## CELE_T01D1.3 (BPTI/Kunitz inhibitor domain-containing protein) in Caenorhabditis elegans

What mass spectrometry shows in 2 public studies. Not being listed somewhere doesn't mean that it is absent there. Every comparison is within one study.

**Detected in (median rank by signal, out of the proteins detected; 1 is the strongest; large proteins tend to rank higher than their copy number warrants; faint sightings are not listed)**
* young adult | rank 2700 of 5400 (1 study)

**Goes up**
* UV-B (60 mJ/cm2, 6 h) vs mock treatment [whole L1 larvae of Caenorhabditis elegans (wild type N2)]: 2x (n=5)
* UV-B (60 mJ/cm2, 6 h) vs mock treatment [whole L1 larvae of Caenorhabditis elegans lin-52(n771) mutants]: 2.2x (n=5)